## Peptidase M24 domain-containing protein (MGAL_10B088931), Mytilus galloprovincialis

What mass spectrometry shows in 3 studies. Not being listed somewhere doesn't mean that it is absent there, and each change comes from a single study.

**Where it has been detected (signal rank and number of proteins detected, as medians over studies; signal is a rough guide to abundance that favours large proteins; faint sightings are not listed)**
* oocytes | rank 210 of 2700 (1 study)
* gill | rank 330 of 3600 (1 study)
* hemocytes | rank 190 of 1100 (1 study)